MCAT (PKS_AT domain-containing protein), Gallus gallus [A0A1D5PZK7]

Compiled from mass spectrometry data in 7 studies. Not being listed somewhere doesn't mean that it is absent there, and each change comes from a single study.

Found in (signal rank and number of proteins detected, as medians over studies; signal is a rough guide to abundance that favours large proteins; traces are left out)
midbrain	rank 2200 of 5800 (1 study)
chondrogenic micromass culture	rank 2800 of 5900 (1 study)
DT40 cells	rank 2800 of 5100 (2 studies, 2700 to 2900)
liver	rank 3100 of 5300 (1 study)
brain	rank 4400 of 6300 (1 study)

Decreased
chondrogenic micromass cultures from chicken embryonic limb bud chondroprogenitor cells; day 6 vs day 1 of chondrogenic culture: 1.6-fold (n=3)

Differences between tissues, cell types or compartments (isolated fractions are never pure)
Gallus gallus embryo cells; migrasomes (trypsin) vs cell body: 1.9-fold higher (n=2)